NCU02810, protein-synthesizing GTPase, Neurospora crassa

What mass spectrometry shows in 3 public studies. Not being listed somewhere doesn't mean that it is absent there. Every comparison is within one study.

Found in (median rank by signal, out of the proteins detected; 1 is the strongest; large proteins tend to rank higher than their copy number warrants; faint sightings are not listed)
- mycelium — rank 190 of 3600 (1 study)
- cultured cells — rank 220 of 3200 (2 studies, 170 to 260)
- conidia — rank 230 of 3600 (1 study)